## BolA family member 1 (LOC107049580), Gallus gallus

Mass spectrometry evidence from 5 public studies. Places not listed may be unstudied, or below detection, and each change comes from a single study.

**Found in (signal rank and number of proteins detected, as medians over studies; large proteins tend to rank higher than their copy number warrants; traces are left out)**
- midbrain: rank 870 of 5800 (1 study)
- DT40 cells: rank 1800 of 4100 (1 study)
- chondrogenic micromass culture: rank 2700 of 5900 (1 study)
- brain: rank 2700 of 6300 (1 study)
- liver: rank 2900 of 5300 (1 study)

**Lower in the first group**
- day 15 vs day 1 of chondrogenic culture, in chondrogenic micromass cultures from chicken embryonic limb bud chondroprogenitor cells: 3.5-fold (n=3)